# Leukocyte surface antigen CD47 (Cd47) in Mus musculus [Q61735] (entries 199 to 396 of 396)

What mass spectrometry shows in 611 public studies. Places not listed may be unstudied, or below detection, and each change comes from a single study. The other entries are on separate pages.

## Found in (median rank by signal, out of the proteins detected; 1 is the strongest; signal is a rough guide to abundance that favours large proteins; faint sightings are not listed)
adipose tissue	no. 2700 of 6500 (1 study)
soleus muscle	no. 2300 of 4800 (5 studies, 620 to 3200)
lung tumor	no. 2400 of 5000 (2 studies, 2200 to 2600)
B16 cells	no. 2500 of 5600 (1 study)
IMG microglial cells	no. 3000 of 7700 (2 studies, 2800 to 3200)
mini-oocytes	no. 2700 of 6000 (1 study)
pancreatic cancer organoids	no. 2500 of 5100 (1 study)
pericytes	no. 2500 of 5000 (1 study)
intestinal organoids	no. 2500 of 5300 (2 studies, 2400 to 2700)
microglia	no. 2800 of 6100 (8 studies, middle half 1800 to 3200)
colon epithelium (Mus musculus with Citrobacter rodentium)	no. 2900 of 6300 (1 study)
midbrain	no. 2600 of 5100 (1 study)
Pfa1 embryonic fibroblasts	no. 1900 of 2800 (1 study)
gastrocnemius muscle	no. 2500 of 4700 (2 studies)
bone marrow monocytes	no. 2400 of 4100 (1 study)
KP-1 cells	no. 2300 of 3600 (1 study)
KPK cells	no. 2300 of 3700 (1 study)
muscle	no. 2300 of 3500 (1 study)
embryo head	no. 3300 of 7400 (1 study)
NSC-34 cells	no. 3100 of 6300 (1 study)
C2C12 cells	no. 3100 of 6100 (2 studies, 2700 to 3500)
B16-F10 cells	no. 3500 of 7400 (1 study)
MutuDC cells	no. 3300 of 6400 (1 study)
spinal cord neural stem cells	no. 3000 of 5400 (1 study)
sperm	no. 2500 of 3800 (2 studies, 1700 to 3300)
inhibitory forebrain neurons	no. 2600 of 3800 (1 study)
pancreatic epithelial cells	no. 3100 of 5400 (1 study)
hematopoietic stem cells	no. 3000 of 5100 (2 studies, 1000 to 4900)
small intestine epithelium	no. 2900 of 4900 (1 study)
colon epithelial cells	no. 3200 of 5800 (4 studies, 1900 to 4500)
cecum	no. 2800 of 4200 (1 study)
CLU177 cells	no. 2900 of 4100 (1 study)
small cell lung cancer cells	no. 3400 of 5700 (1 study)
cardiac outflow tract	no. 3600 of 6200 (1 study)
MEF cells	no. 3300 of 5100 (1 study)
N9 microglia	no. 3700 of 6300 (1 study)
mIMCD-3 cells	no. 3200 of 4700 (1 study)
BV-2 cells	no. 4000 of 7100 (2 studies, 3900 to 4000)
ML-1 cells	no. 4000 of 7000 (1 study)
cortical astrocytes	no. 3900 of 6500 (1 study)
immortalized macrophages	no. 3400 of 4900 (1 study)
proximal colon	no. 3900 of 5900 (1 study)
distal colon	no. 4100 of 6000 (1 study)
testis	no. 5200 of 9500 (2 studies, 4500 to 6000)
hippocampal graft (Homo sapiens with Mus musculus)	no. 5300 of 7600 (1 study)

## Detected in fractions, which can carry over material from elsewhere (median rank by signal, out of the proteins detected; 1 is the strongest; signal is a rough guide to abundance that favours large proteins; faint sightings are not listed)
induced regulatory T cells, cell surface	no. 25 of 2400 (1 study)
M1 myeloid leukemia cells, cell surface	no. 23 of 800 (1 study)
embryonic fibroblasts, cell surface	no. 29 of 570 (1 study)
splenic dendritic cells, plasma membrane	no. 80 of 1400 (1 study)
T-cell blasts, T-cell immunological synaptosomes	no. 150 of 3300 (1 study)
brain, extracellular vesicles	no. 130 of 1700 (4 studies, 44 to 140)
striatum, extracellular vesicles	no. 92 of 790 (1 study)
cytotoxic T cells, extracellular vesicles	no. 110 of 1100 (2 studies, 100 to 120)
T-cell blasts, exosomes	no. 190 of 3100 (1 study)
sciatic nerve, myelin	no. 120 of 1000 (1 study)
striatum, synaptosomes	no. 360 of 7800 (1 study)
T cells, extracellular vesicles	no. 120 of 620 (1 study)
pancreatic cancer cells, cell surface	no. 120 of 590 (1 study)
brain, RNA-bound proteins (XRNAX)	no. 130 of 670 (1 study)
brain, myelin	no. 120 of 600 (4 studies, 110 to 300)
inferior colliculus, synaptosome-enriched P2 fraction	no. 370 of 4700 (1 study)
bone marrow, membranes	no. 500 of 8500 (1 study)
HCA1 hepatocellular carcinoma cells, extracellular vesicles	no. 130 of 560 (1 study)
brain endothelial cells, extracellular vesicles	no. 450 of 4900 (1 study)
cerebral cortex, synaptoneurosomes	no. 610 of 8600 (1 study)
brain, synaptic vesicles	no. 370 of 3100 (1 study)
hippocampus, synaptosomes	no. 420 of 3900 (4 studies, 130 to 880)
cerebral cortex, synaptosomes	no. 560 of 6400 (2 studies, 320 to 790)
tail tendon, soluble fraction	no. 360 of 2600 (1 study)
E0771 LM2 cells, plasma membrane	no. 410 of 3300 (1 study)
K7M2 cells, extracellular vesicles	no. 200 of 700 (1 study)
brain, synaptoneurosomes	no. 490 of 4300 (1 study)
cerebral cortex, cytosol	no. 700 of 8200 (1 study)
small intestinal epithelial cells, membranes	no. 690 of 6400 (1 study)
cultured cancer cell lines, extracellular vesicles	no. 330 of 1400 (1 study)
dental epithelium, nucleus	no. 410 of 2000 (1 study)
brain, membranes	no. 590 of 4000 (2 studies, 160 to 1000)
lung, insoluble fraction	no. 420 of 2000 (1 study)
heart, membranes	no. 490 of 2700 (1 study)
hippocampus, autophagic vesicles	no. 410 of 1800 (1 study)
dermal microvascular endothelial cells, extracellular vesicles	no. 560 of 3300 (1 study)
striatum synaptosomes, synaptosomes	no. 510 of 2500 (1 study)
brain, mitochondria	no. 510 of 2400 (3 studies, 370 to 840)
hippocampus, cytosol	no. 940 of 7800 (1 study)
brain and spinal cord, myelin	no. 740 of 4400 (1 study)
bone marrow-derived macrophages, phagosomes	no. 530 of 2100 (1 study)
adipocytes, extracellular vesicles	no. 480 of 1800 (1 study)
MH-S cells, extracellular vesicles	no. 810 of 4300 (1 study)
retina, membranes	no. 650 of 2600 (2 studies, 260 to 1000)
striatum, synaptic membranes	no. 710 of 2700 (2 studies, 540 to 880)
cerebellum, synaptic membranes	no. 810 of 3000 (1 study)
synaptosomes	no. 820 of 3000 (1 study)
hippocampus, P2 membrane fraction	no. 800 of 2900 (1 study)
spinal cord, insoluble fraction	no. 1100 of 3800 (1 study)
liver, nuclear extract	no. 1400 of 6500 (1 study)
liver, cytoplasm	no. 1600 of 6600 (1 study)
bone marrow, cytoplasm	no. 1800 of 7300 (1 study)
lung, nuclear extract	no. 2000 of 7400 (1 study)

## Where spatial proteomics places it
plasma membrane	primary neurons, liver, E14TG2a cells

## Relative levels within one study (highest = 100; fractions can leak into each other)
right atrium 100, left atrium 89, right ventricle 51, left ventricle 47
glomerular endothelial cells 100, mesangial cells 87, podocytes 31
brain 100, kidney 32, liver 19
lung 100, thymus 81, spleen 40
cultured microglia 100, microglia 19, BV-2 cells 15
brain 100, kidney 32, liver 23
spleen 100, brain 59, bone marrow 56, subcutaneous white adipose tissue 25, down to gonadal adipose tissue 19
sciatic nerve 100, dorsal spinal cord 88, dorsal root ganglion 46, paw skin 29
fractions of neural stem cells: nucleus 100, whole 57, cytosol 32
frontal cortex 100, hippocampus 59, septum 44, olfactory bulb 44, down to cerebellum 16
fractions of 4T1 cells: motile vesicles 100, 2800 g pellet 40, small extracellular vesicles 26, large extracellular vesicles 25, down to blebbisomes 16

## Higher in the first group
Lactobacillus reuteri lysate vs untreated, day 8 of differentiation — 3T3-L1 adipocytes differentiated in culture — 1.8x (n=4)
Myc knockout vs control — splenic follicular B cells from mice, sorted and activated in culture with anti-IgM and IL-4 for 24 h — 1.6x (n=3)
rapamycin vs no rapamycin, both with anti-IgM + anti-CD40 + IL-4 — primary B cells from mouse lymph nodes, activated in culture — 2x (n=3)
MYCi361 vs untreated, both activated — primary B cells from mouse lymph nodes — 1.6x (n=3)
TLR9 ligand added vs none, in wild-type B cells stimulated with anti-IgM and anti-CD40 — splenic CD23+ B cells from mice, purified and stimulated in vitro — 1.4x (n=4)
TLR9 ligand added vs none, in Rock1 knockout B cells stimulated with anti-IgM and anti-CD40 — splenic CD23+ B cells from mice, purified and stimulated in vitro — 1.3x (n=4)
5 uM corticosterone (24 h) vs medium control — mouse brain endothelial bEnd.3 cells — 1.8x (n=5)
4 weeks vs 1 week of age — brain of C57BL/6J mice — 2x (n=9)
Igf2 GGCT motif deletion vs wild type — C2C12 mouse myoblast cell lysates — 1.7x
pexidartinib (PLX3397) microglia depletion vs untreated control — cerebrospinal fluid of 3-month-old C57BL/6J mice — 2.3x (n=9)
epithelial Dhps deletion vs floxed control, both infected with Citrobacter rodentium — isolated colonic epithelial cells of mice — 2x (n=3)
wild-type C. rodentium-attached cells (6 dpi) vs uninfected — EpCAM+ colonic epithelial cells sorted from distal colon of C57BL/6 mice — 2x (n=3)
CRM12 C. rodentium-attached cells (6 dpi) vs uninfected — EpCAM+ colonic epithelial cells sorted from distal colon of C57BL/6 mice — 2x (n=3)
treated vs untreated — distal colon of mice — 1.5x (n=8)
CYLD-deficient vs wild-type, day 3 of reprogramming — mouse embryonic fibroblasts and early iPSC colonies during reprogramming with Yamanaka factors — quantified only in KO day 3 (n=3)
Elp3 knockout vs control, both with 50 nM rapamycin — mouse EPP2 pancreatic cancer cells with doxycycline-induced Cas9 — 1.8x (n=5)
day 4 neutrophils vs day 0 progenitors, control cells — neutrophils differentiated from mouse Hoxb8 cells for 4 days vs mouse Hoxb8 cell-derived progenitors, before differentiation — 4.8x (n=3)
LPS (24 h) vs untreated, in wild type cells — immortalized adult-derived mouse microglial (IMG) cells — 1.6x (n=3)
wild-type Citrobacter rodentium infection vs uninfected — intestinal epithelial cells isolated from the colon of mice — 1.7x (n=2)
4 weeks vs 1 week of age — kidney of C57BL/6J mice — 2x (n=10)
Slc6a6 (TauT) knockout vs wild type — Lin-negative leukemia stem cells sorted from spleens of leukemic mice — 1.6x (n=5)
LPS (100 ng/ml, 24 h) vs untrained — macrophages differentiated in culture from mouse Hoxb8 progenitors with M-CSF — 2x (n=4)
poly(I:C) (10 µg/ml, 24 h) vs untrained — macrophages differentiated in culture from mouse Hoxb8 progenitors with M-CSF — 2x (n=4)
day 21 vs day 7 of osteogenic differentiation — matrix vesicles isolated from extracellular matrix of MC3T3-E1 mouse osteoblast cultures — 2.9x (n=3)
tirapazamine-resistant subline (kept in 5 µM tirapazamine) vs parental line — mouse MH22a hepatoma cells — 1.9x (n=3)
monocytic MDSC vs TAM — purified monocytic myeloid-derived suppressor cells differentiated ex vivo from bone marrow of C57BL/6 mice vs ex vivo differentiated bone marrow-derived myeloid cells of C57BL/6 mice cultured in B16F0-MCSF conditioned medium — 2.7x (n=3)
bafilomycin A1 vs mock — MutuDC dendritic cell line from mouse — 2.1x (n=3)
IFN-γ activation vs resting — phagosomes isolated from RAW264.7 mouse macrophages — 9.6x (n=3)
LPS vs untreated, in ROSA control knockout cells — RAW264.7-Dox-Cas9 mouse macrophage cells with Cas9 induced by doxycycline — 1.5x (n=3)
human aromatase overexpression (AROM+) vs wild type — testis of 11-month-old male mice — 2.3x (n=3)

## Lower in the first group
low-quality vs standard-quality feeder layer, medium at 6 h — conditioned medium of lethally irradiated mouse 3T3-J2 fibroblast feeder cells — quantified only in SQ 6 h (n=3)
trametinib plus nintedanib (3 days) vs untreated — secreted proteins in concentrated culture supernatant of mouse 9091 pancreatic cancer cells — 2.4x (n=3)
trametinib plus nintedanib (7 days) vs untreated — secreted proteins in concentrated culture supernatant of mouse 9091 pancreatic cancer cells — 2.3x (n=3)
activated vs naive — primary B cells from mouse lymph nodes — 2.5x (n=3)
anti-CD40 + IL-4 (40 h) vs naive — B cells purified from lymph nodes of adult C57BL/6 mice — 2.4x (n=3)
anti-IgM (40 h) vs naive — B cells purified from lymph nodes of adult C57BL/6 mice — 3x (n=3)
anti-IgM + anti-CD40 (40 h) vs naive — B cells purified from lymph nodes of adult C57BL/6 mice — 2.6x (n=3)
anti-IgM + anti-CD40 + IL-4 (40 h) vs naive — B cells purified from lymph nodes of adult C57BL/6 mice — 3.9x (n=3)
anti-IgM + IL-4 (40 h) vs naive — B cells purified from lymph nodes of adult C57BL/6 mice — 4.8x (n=3)
CD3/CD28 activation for 48 h vs non-stimulated, empty vector — primary CD4+ T cells from mice transduced with an empty vector — 1.7x (n=4)
DSS colitis day 80 vs healthy — decellularized extracellular matrix of colon from mice — 2.4x (n=5)
48 h of epiblast-like cell induction vs untreated — mouse embryonic stem cells (E14TG2a) differentiated towards epiblast-like cells — quantified only in 0 min (n=4)
Kdm5b knockout pool vs wild type, both with 50 mM ethanol for 24 h — immortalized adult-derived mouse microglial (IMG) cells — 1.6x (n=3)
Kdm5b knockout pool vs wild type, both with LPS for 24 h — immortalized adult-derived mouse microglial (IMG) cells — 1.9x (n=3)
DEN-induced tumor vs saline-treated liver — mitochondria isolated from liver of adult C3H/HeJ mice — 1.6x (n=8)
DEN-induced tumor vs nontumor tissue of DEN-treated mice — mitochondria isolated from liver of adult C3H/HeJ mice — 1.6x (n=9)
bleomycin-induced fibrosis at day 28 vs healthy day 0 — lung tissue of mice — 1.5x (n=4)
bleomycin (21 days) vs PBS, in wild type — lung of adult C57BL/6J mice — 1.6x (n=3)
IgE, IL-4 and IL-33 vs untreated — cultured primary mouse mast cells — 1.7x (n=4)
Ndufs4 knockout vs non-targeting control — allograft tumors of mouse melanoma cells grown in C57BL/6 mice — 1.5x (n=4)
8F mini-oocytes (day 21) vs in vivo fully grown oocytes — oocyte-like cells (mini-oocytes) induced in culture from mouse embryonic stem cells vs fully grown oocytes collected from ovaries of mice — 1.6x (n=3)
24 h 2D culture of primary hepatocytes vs whole liver — primary hepatocytes isolated from liver of adult male C57BL/6NTac mice and 2D-cultured vs liver of adult male C57BL/6NTac mice — 1.9x (n=8)
Psmb7 knockout vs ROSA control knockout, both stimulated with LPS — RAW264.7-Dox-Cas9 mouse macrophage cells with Cas9 induced by doxycycline — 1.5x (n=3)
smooth muscle-specific LRP1 knockout vs wild type — superior mesenteric artery of 14-week-old mice — 2.5x (n=4)
proximal tubule megalin deletion vs Cre-negative control, before cardiac arrest and CPR — 24 h urine collections from adult LRP2(fl/fl);apoE-Cre mice — 3.2x (n=2)

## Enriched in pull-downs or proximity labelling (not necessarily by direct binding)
astrocyte TurboID endfoot pull-down vs tdTomato control pull-down, both PBS-injected — streptavidin pull-downs of biotinylated proteins from isolated cortical blood vessels of adult mice with astrocyte-specific AAV expression — 2.1x (n=3)
FZD4-BioID pull-down vs GFP-BioID pull-down — streptavidin pull-downs of V5-FZD4-BioID from mouse bEnd.3 brain endothelial cells vs streptavidin pull-downs of GFP-BioID from mouse bEnd.3 brain endothelial cells — 2.9x (n=2)
CLOCK pull-down vs IgG control, ZT4 — chromatin immunoprecipitates from formaldehyde-crosslinked kidney of C57BL/6N mice — quantified only in CLOCK ZT4 (n=4)

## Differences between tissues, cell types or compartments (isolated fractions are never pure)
MoVes vs small EVs — extracellular vesicles from mouse 4T1 breast cancer cells — 4.3x higher (n=3)
MoVes vs large EVs — extracellular vesicles from mouse 4T1 breast cancer cells — 3.5x higher (n=3)
brain capillary fraction vs whole brain lysate — Mus musculus — 2.4x lower (n=4)
isolated brain endothelial cells vs full brain tissue — Mus musculus — 2.4x lower (n=4)
cerebellum vs hippocampus, males — Mus musculus synaptic membranes — 2.7x higher (n=4)
cerebellum vs frontal cortex — Mus musculus — 6.1x lower (n=8)
dorsal spinal cord vs dorsal root ganglia — Mus musculus — 1.9x higher (n=6)
hippocampus vs cerebral cortex — Mus musculus — 2.1x lower (n=16)
kidney vs brain — Mus musculus — 3.2x lower (n=2)
kidney vs brain — Mus musculus — 3.1x lower (n=2)
kidney vs liver, ZT4 — Mus musculus nuclear extract — 9.9x lower (n=3)
kidney vs liver, ZT7 — Mus musculus nuclear extract — 4.7x lower (n=3)
kidney vs liver, ZT10 — Mus musculus nuclear extract — 7.4x lower (n=3)
left atrium vs left ventricle — heart tissue of mice — 1.9x higher (n=3)
liver vs brain — Mus musculus — 5.3x lower (n=2)
liver vs brain — Mus musculus — 4.5x lower (n=2)
lung vs kidney — Mus musculus — quantified only in lung (n=3)
lung vs liver, ZT10 — Mus musculus nuclear extract — 2.6x lower (n=3)
nucleus vs whole cell input — mouse neural stem cells — 1.7x higher (n=4)
nucleus vs cytosol — mouse neural stem cells — 3.1x higher (n=4)
sorted mast cells vs total peritoneal exudate cells — Mus musculus — 2.1x higher (n=6)
pDC vs cDC1 — Mus musculus — 1.8x higher (n=4)
podocytes vs endothelial cells — Mus musculus — 2.8x lower (n=5)
preCFU-E vs preMegE, both wild type — Mus musculus — 2.2x lower (n=3)
right atrium vs right ventricle — heart tissue of mice — 1.9x higher (n=3)
TIS vs parental cell lysate — Mus musculus T-cell blasts — 17x higher (n=3)
exosomes vs parental cell lysate — Mus musculus T-cell blasts — 13x higher (n=3)
TIS vs parental cell lysate — Mus musculus T-cell blasts — 9.3x higher (n=3)
exosomes vs parental cell lysate — Mus musculus T-cell blasts — 20x higher (n=3)
thymus vs spleen — Mus musculus — 1.8x higher (n=3)